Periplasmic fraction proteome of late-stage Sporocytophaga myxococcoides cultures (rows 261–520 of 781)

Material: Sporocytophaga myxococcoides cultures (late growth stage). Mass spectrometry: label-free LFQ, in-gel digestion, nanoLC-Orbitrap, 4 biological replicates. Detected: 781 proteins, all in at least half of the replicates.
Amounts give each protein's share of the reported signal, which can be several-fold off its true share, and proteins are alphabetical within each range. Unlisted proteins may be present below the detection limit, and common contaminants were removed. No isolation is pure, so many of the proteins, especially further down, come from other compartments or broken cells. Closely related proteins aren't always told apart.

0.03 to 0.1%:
gene_name	accession	protein_name
adk	A0A098LA85	Adenylate kinase
argS	A0A098LJR8	Arginine--tRNA ligase
atpF	A0A098L9U6	ATP synthase subunit b
bshC	A0A098LC65	Putative cysteine ligase BshC
dnaA	A0A098LJ07	Chromosomal replication initiator protein DnaA
fabH	A0A098LFU6	Beta-ketoacyl-[acyl-carrier-protein] synthase III
fabV	A0A098LHL3	Enoyl-[acyl-carrier-protein] reductase [NADH]
fabZ	A0A098LHU7	Multifunctional fusion protein
ffh	A0A098L8V8	Signal recognition particle protein
frr	A0A098LJ10	Ribosome-recycling factor
ftsH	A0A098LCA3	ATP-dependent zinc metalloprotease FtsH
gatA	A0A098LA36	Glutamyl-tRNA(Gln) amidotransferase subunit A
gltX	A0A098LFH6	Glutamate--tRNA ligase
guaB	A0A098LMN4	Inosine-5'-monophosphate dehydrogenase
gyrA	A0A098LJK1	DNA gyrase subunit A
gyrB	A0A098LF02	DNA gyrase subunit B
hemL	A0A098LDN7	Glutamate-1-semialdehyde 2,1-aminomutase
hisC	A0A098LB23	Histidinol-phosphate aminotransferase
hisH	A0A098L926	Imidazole glycerol phosphate synthase subunit HisH
hldD	A0A098LMS6	ADP-L-glycero-D-manno-heptose-6-epimerase
infB	A0A098LKS3	Translation initiation factor IF-2
infC	A0A098LH38	Translation initiation factor IF-3
leuD	A0A098LE81	3-isopropylmalate dehydratase small subunit
lon	A0A098LEF4	Lon protease
lysA	A0A098LDN2	Diaminopimelate decarboxylase
menB	A0A098LJY2	1,4-dihydroxy-2-naphthoyl-CoA synthase
mnmE	A0A098LIK4	tRNA modification GTPase MnmE
MYP_10	A0A098L8Y3	Serine protease
MYP_1060	A0A098LBP4	Phosphoribosyltransferase domain-containing protein
MYP_1068	A0A098LAB9	dTDP-4-dehydrorhamnose reductase
MYP_1073	A0A098LAC3	Uracil phosphoribosyltransferase
MYP_1093	A0A098LAD9	Enoyl-CoA hydratase
MYP_1144	A0A098LAF6	Outer membrane protein beta-barrel domain-containing protein
MYP_1146	A0A098LCP8	DUF5723 domain-containing protein
MYP_1173	A0A098LAK6	Acetylornithine aminotransferase
MYP_1185	A0A098LC01	Endoglucanase
MYP_1258	A0A098LAT0	ornithine aminotransferase
MYP_1274	A0A098LAQ5	non-specific protein-tyrosine kinase
MYP_1315	A0A098LCA7	RNA polymerase sigma-24 factor
MYP_1451	A0A098LCV9	Malonyl CoA-acyl carrier protein transacylase
MYP_1521	A0A098LDY7	TonB-dependent receptor
MYP_1564	A0A098LBQ1	DUF5723 domain-containing protein
MYP_1565	A0A098LD51	Uncharacterized protein
MYP_1577	A0A098LD60	Band 7 domain-containing protein
MYP_1622	A0A098LD98	TonB-dependent receptor
MYP_1641	A0A098LE47	Ribonuclease G
MYP_1670	A0A098LDD5	Long-chain-fatty-acid--CoA ligase
MYP_1758	A0A098LC46	Nucleoside diphosphate kinase
MYP_1764	A0A098LC53	Serine--tRNA ligase
MYP_1770	A0A098LDL7	Probable ATP-binding protein YbiT
MYP_1889	A0A098LCE3	Uncharacterized protein
MYP_192	A0A098L8E4	Tryptophan halogenase
MYP_1962	A0A098LE97	Beta-lactamase class A catalytic domain-containing protein
MYP_2017	A0A098LEE8	Phosphate-binding protein
MYP_2033	A0A098LD27	DUF4270 domain-containing protein
MYP_2066	A0A098LFI2	Arylsulfatase
MYP_211	A0A098L8E0	HtrA protease/chaperone protein
MYP_2141	A0A098LFM8	Fis family transcriptional regulator
MYP_2182	A0A098LEV1	Polysaccharide chain length determinant N-terminal domain-containing protein
MYP_2197	A0A098LEW3	Pyridoxal phosphate biosynthesis protein
MYP_22	A0A098L870	ABC transporter permease
MYP_2203	A0A098LDG5	Biotin carboxylase
MYP_221	A0A098L8E3	Carbon-nitrogen hydrolase
MYP_2214	A0A098LDF9	Gliding motility protein
MYP_2236	A0A098LFY3	Methionine synthase
MYP_2247	A0A098LF06	glutaryl-CoA dehydrogenase (ETF)
MYP_2252	A0A098LF09	Uncharacterized protein
MYP_2264	A0A098LDJ6	alanine transaminase
MYP_2273	A0A098LDM3	Transporter
MYP_2334	A0A098LDP7	Chromosome partitioning protein ParA
MYP_2338	A0A098LDS7	Signal peptidase I
MYP_2368	A0A098LDV5	PASTA domain-containing protein
MYP_2415	A0A098LDV7	TonB-dependent receptor
MYP_2456	A0A098LFJ4	TonB-denpendent receptor
MYP_250	A0A098L9G8	Outer membrane protein beta-barrel domain-containing protein
MYP_2588	A0A098LFX0	beta-glucosidase
MYP_2617	A0A098LGZ2	TonB-dependent receptor
MYP_2641	A0A098LG48	Thioredoxin reductase
MYP_2911	A0A098LGT5	CHU large protein
MYP_2952	A0A098LHX4	Radical SAM protein
MYP_3030	A0A098LFR1	Peptidase M3A/M3B catalytic domain-containing protein
MYP_3067	A0A098LID2	Glycoside hydrolase
MYP_3132	A0A098LIE5	Lipid/polyisoprenoid-binding YceI-like domain-containing protein
MYP_3158	A0A098LHK8	DUF3857 domain-containing protein
MYP_3187	A0A098LIG3	Short-chain dehydrogenase
MYP_3389	A0A098LGQ8	Dihydroorotase
MYP_3392	A0A098LJ23	SAM-dependent methyltransferase
MYP_3446	A0A098LIA8	O-methyltransferase
MYP_3521	A0A098LIT9	Uncharacterized protein
MYP_3546	A0A098LIW3	Outer membrane protein beta-barrel domain-containing protein
MYP_3559	A0A098LHB4	Uncharacterized protein
MYP_3560	A0A098LH78	Adhesin
MYP_3609	A0A098LHG2	Lactate dehydrogenase-like oxidoreductase
MYP_3616	A0A098LJ28	Beta-mannosidase B
MYP_3668	A0A098LJ02	Cation/multidrug efflux pump
MYP_3686	A0A098LJ92	Dihydrolipoamide acetyltransferase component of pyruvate dehydrogenase complex
MYP_3689	A0A098LHN5	Glycoside hydrolase family protein
MYP_3708	A0A098LJ39	Cystathionine beta-lyase/cystathionine gamma-synthase
MYP_3787	A0A098LJH0	Secretion system C-terminal sorting domain-containing protein
MYP_3796	A0A098LHV3	alanine dehydrogenase
MYP_3820	A0A098LI04	Uncharacterized protein
MYP_3867	A0A098LJN6	Outer membrane protein beta-barrel domain-containing protein
MYP_3930	A0A098LI94	Carbamoyl-phosphate-synthetase
MYP_4004	A0A098LK00	Aldehyde dehydrogenase
MYP_4006	A0A098LIH2	Biopolymer transporter ExbB
MYP_4032	A0A098LKG3	TonB family protein
MYP_4041	A0A098LIK0	Manganese ABC transporter
MYP_4042	A0A098LKH0	Manganese ABC transporter ATP-binding protein
MYP_4079	A0A098LK59	Uncharacterized protein
MYP_4133	A0A098LL99	Sec translocon accessory complex subunit YajC
MYP_4163	A0A098LLD1	Aminopeptidase N
MYP_4195	A0A098LJ44	Enoyl-[acyl-carrier-protein] reductase [NADH]
MYP_4249	A0A098LKK6	Histidine ammonia-lyase
MYP_4250	A0A098LJ97	3-ketoacyl-ACP reductase
MYP_436	A0A098L8M9	HlyD family multidrug resistance protein
MYP_4507	A0A098LLT8	Alpha-2-macroglobulin domain-containing protein
MYP_4521	A0A098LJZ4	ribonucleoside-diphosphate reductase
MYP_4540	A0A098LK37	mannose-1-phosphate guanylyltransferase
MYP_4658	A0A098LMT5	Glycogen debranching enzyme
MYP_4694	A0A098LLT9	8-amino-7-oxononanoate synthase
MYP_4695	A0A098LKH2	Acetyl-CoA carboxylase
MYP_4748	A0A098LN12	Quinol:cytochrome C oxidoreductase
MYP_4749	A0A098LLZ8	Cytochrome C
MYP_4753	A0A098LN16	Cytochrome c, mono-and diheme variant
MYP_4757	A0A098LMC7	Type 9 secretion system plug protein N-terminal domain-containing protein
MYP_4760	A0A098LKN9	DNA-binding protein
MYP_4774	A0A098LM23	Peptidase M42
MYP_4775	A0A098LKQ2	Propionyl-CoA carboxylase beta chain
MYP_4817	A0A098LMG6	Cyclohexane-1-carbonyl-CoA dehydrogenase
MYP_4851	A0A098LKU9	Gingipain domain-containing protein
MYP_4913	A0A098LML5	acetyl-CoA C-acetyltransferase
MYP_504	A0A098LAV4	Pyruvate dehydrogenase subunit beta
MYP_51	A0A098L881	cellulase
MYP_579	A0A098LB11	ATPase
MYP_60	A0A098L922	3-oxoacyl-[acyl-carrier-protein] reductase
MYP_603	A0A098LAC5	ABC-type phosphate transporter substrate-binding component
MYP_620	A0A098LAE5	SCP domain-containing protein
MYP_706	A0A098LAL1	BFN domain-containing protein
MYP_724	A0A098LAM8	D-alanyl-D-alanine carboxypeptidase/D-alanyl-D-alanine-endopeptidase
MYP_757	A0A098L9F1	Ig-like domain-containing protein
MYP_768	A0A098L9E6	Integral outer membrane protein
MYP_782	A0A098L9G7	Penicillin-binding protein activator LpoB
MYP_910	A0A098LBF1	DNA repair ATPase
MYP_92	A0A098L8A2	Thioredoxin domain-containing protein
MYP_933	A0A098L9Q8	Uroporphyrinogen-III synthase
MYP_936	A0A098LB93	Gliding motility protein
MYP_967	A0A098LA32	Gliding motility-like protein
MYP_984	A0A098LBI1	beta-N-acetylhexosaminidase
MYP_985	A0A098LCL6	Dolichol-phosphate mannosyltransferase in lipid-linked oligosaccharide synthesis cluster
MYP_992	A0A098LA54	aldehyde dehydrogenase (NAD(+))
nusA	A0A098LMG9	Transcription termination/antitermination protein NusA
pdhA	A0A098LCE8	Pyruvate dehydrogenase E1 component subunit alpha
pdxJ	A0A098LKW0	Pyridoxine 5'-phosphate synthase
polA	A0A098LL69	DNA polymerase I
proS	A0A098LCG3	Proline--tRNA ligase
prs	A0A098LHS3	Ribose-phosphate pyrophosphokinase
purC	A0A098LME1	Phosphoribosylaminoimidazole-succinocarboxamide synthase
pyrG	A0A098LF76	CTP synthase
pyrH	A0A098LIW5	Uridylate kinase
queA	A0A098L8Q8	S-adenosylmethionine:tRNA ribosyltransferase-isomerase
rpe	A0A098LBC5	Ribulose-phosphate 3-epimerase
rplA	A0A098LLD6	Large ribosomal subunit protein uL1
rplC	A0A098LAZ7	Large ribosomal subunit protein uL3
rplE	A0A098LCC8	Large ribosomal subunit protein uL5
rplF	A0A098LB14	Large ribosomal subunit protein uL6
rplI	A0A098LDT5	Large ribosomal subunit protein bL9
rplK	A0A098LKR3	Large ribosomal subunit protein uL11
rplL	A0A098LJ20	Large ribosomal subunit protein bL12
rplN	A0A098LB08	Large ribosomal subunit protein uL14
rplQ	A0A098LCE1	Large ribosomal subunit protein bL17
rplS	A0A098LEC8	Large ribosomal subunit protein bL19
rplT	A0A098LIP6	Large ribosomal subunit protein bL20
rplV	A0A098LB02	Large ribosomal subunit protein uL22
rpsD	A0A098LB25	Small ribosomal subunit protein uS4
rpsE	A0A098LCD2	Small ribosomal subunit protein uS5
rpsG	A0A098LCB6	Small ribosomal subunit protein uS7
rpsM	A0A098LCT9	Small ribosomal subunit protein uS13
thrB	A0A098LBZ7	Homoserine kinase
trpB	A0A098LC74	Tryptophan synthase beta chain
yidC	A0A098LDS3	Membrane protein insertase YidC

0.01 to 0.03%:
gene	accession	protein
aroQ	A0A098L8H0	3-dehydroquinate dehydratase
atpH	A0A098L9S1	ATP synthase subunit delta
carA	A0A098LCU0	Carbamoyl phosphate synthase small chain
cysS	A0A098LKU8	Cysteine--tRNA ligase
fcl	A0A098LBJ3	GDP-L-fucose synthase
lepA	A0A098LKC9	Elongation factor 4
mltG	A0A098L8Q1	Endolytic murein transglycosylase
MYP_1026	A0A098LCM4	Aminopeptidase
MYP_108	A0A098L8R2	Two-component response regulator
MYP_1136	A0A098LCP6	histidine kinase
MYP_1189	A0A098LAI9	Uracil phosphoribosyltransferase
MYP_1220	A0A098LC31	Glyceraldehyde-3-phosphate dehydrogenase
MYP_1241	A0A098LCR7	Dehydrogenase
MYP_1297	A0A098LC96	Outer membrane protein beta-barrel domain-containing protein
MYP_13	A0A098L8N9	Zinc metalloprotease
MYP_153	A0A098L8S1	Molybdopterin-guanine dinucleotide biosynthesis protein MoaC
MYP_1574	A0A098LBQ9	SWIM-type domain-containing protein
MYP_158	A0A098L8S2	PKD-like domain-containing protein
MYP_1726	A0A098LE64	Uncharacterized protein
MYP_1734	A0A098LC32	VCBS repeat-containing protein
MYP_1753	A0A098LC42	Retaining beta-glycosidase
MYP_1908	A0A098LCH2	Aldo/keto reductase
MYP_1955	A0A098LE90	Molecular chaperone Skp
MYP_2040	A0A098LEG4	Glycosyl transferase family 2
MYP_2151	A0A098LFN9	AMP nucleosidase
MYP_2202	A0A098LEW8	Biotin carboxyl carrier protein of acetyl-CoA carboxylase
MYP_2233	A0A098LDJ1	Methylenetetrahydrofolate reductase
MYP_241	A0A098L8F1	TonB-like protein
MYP_2518	A0A098LFP5	Cysteine synthase
MYP_2621	A0A098LG29	Uncharacterized protein
MYP_2646	A0A098LG53	DUF349 domain-containing protein
MYP_2678	A0A098LG61	Alginate export domain-containing protein
MYP_2732	A0A098LH48	Two component LuxR family transcriptional regulator
MYP_284	A0A098L9X6	Amidophosphoribosyltransferase
MYP_2922	A0A098LHT6	Putative thioesterase
MYP_3209	A0A098LG89	Secretion system C-terminal sorting domain-containing protein
MYP_3307	A0A098LIS8	PA14 domain-containing protein
MYP_34	A0A098L9L3	Aminotransferase
MYP_3507	A0A098LJP2	Uncharacterized protein
MYP_3545	A0A098LH61	Peptidase C14, caspase catalytic subunit p20, putative
MYP_3691	A0A098LJ98	CBM-cenC domain-containing protein
MYP_3794	A0A098LJB7	Chemotaxis protein CheY
MYP_3875	A0A098LI50	Alcohol dehydrogenase zinc-binding domain-containing protein
MYP_3998	A0A098LL48	Histidine kinase hamp region domain protein
MYP_4013	A0A098LL54	TIGR00266 family protein
MYP_4320	A0A098LJF2	dTDP-4-dehydrorhamnose 3,5-epimerase
MYP_4356	A0A098LJF7	TonB-dependent receptor plug
MYP_4360	A0A098LJI5	TPM domain-containing protein
MYP_4404	A0A098LKY3	ABC transporter ATP-binding protein
MYP_4456	A0A098LJV6	Outer membrane protein
MYP_4469	A0A098LLA4	MoxR-like ATPase
MYP_4499	A0A098LLC4	MerR family transcriptional regulator
MYP_4552	A0A098LLX0	Thioredoxin-like protein
MYP_4570	A0A098LK58	Peptidyl-prolyl cis-trans isomerase
MYP_4680	A0A098LKF6	Uncharacterized protein
MYP_4693	A0A098LMW9	Histone H1
MYP_4729	A0A098LLY1	KWG repeat-containing protein
MYP_4751	A0A098LKK4	Molybdopterin oxidoreductase
MYP_4809	A0A098LM60	Phosphopeptide-binding protein
MYP_4820	A0A098LKU3	Ribosomal subunit interface protein
MYP_484	A0A098LAT2	Histidine kinase
MYP_4878	A0A098LNF0	Membrane protein
MYP_4998	A0A098LN71	2-hydroxyacid dehydrogenase
MYP_533	A0A098LA70	GTP cyclohydrolase 1 type 2 homolog
MYP_745	A0A098LBB8	Uncharacterized protein
MYP_773	A0A098L9F0	Phosphofructokinase
MYP_885	A0A098LBE6	UDP-N-acetylmuramate--alanine ligase
MYP_918	A0A098L9P8	PhoB family transcriptional regulator
MYP_980	A0A098LCL5	Enoyl-CoA hydratase
nadE	A0A098LHZ2	Glutamine-dependent NAD(+) synthetase
nuoC	A0A098L9C7	NADH-quinone oxidoreductase subunit C
nusB	A0A098LK95	Transcription antitermination protein NusB
obg	A0A098LA66	GTPase Obg
ppk	A0A098LFY8	Polyphosphate kinase
rplJ	A0A098LKD1	Large ribosomal subunit protein uL10
rpsF	A0A098LG98	Small ribosomal subunit protein bS6
rpsJ	A0A098LCC1	Small ribosomal subunit protein uS10
rpsR	A0A098LF89	Small ribosomal subunit protein bS18
trpA	A0A098LC71	Tryptophan synthase alpha chain
ychF	A0A098LM09	Ribosome-binding ATPase YchF